# Slc25a26 – Mitochondrial S-adenosylmethionine carrier protein, Rattus norvegicus

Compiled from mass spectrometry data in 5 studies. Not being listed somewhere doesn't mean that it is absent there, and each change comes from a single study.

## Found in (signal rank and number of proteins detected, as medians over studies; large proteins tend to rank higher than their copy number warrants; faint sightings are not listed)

* kidney tubules: no. 3000 of 5900 (1 study)
* glomerulus: no. 4000 of 6200 (1 study)
* heart: no. 4100 of 6500 (2 studies, 3800 to 4400)
* INS-1E cells: no. 6000 of 10000 (1 study)

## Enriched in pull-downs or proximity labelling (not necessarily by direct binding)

* UV crosslinking vs no UV, after pacSph labelling, in streptavidin pull-downs of pacSph-labelled sphingolipid-protein complexes from Sgpl1-knockout rat Ins1E cells: 4.8× (n=4, technical repeats)

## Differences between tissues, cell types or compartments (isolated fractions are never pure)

* membrane fraction vs total lysate, in Rattus norvegicus INS-1E cells: 1.9× higher (n=3)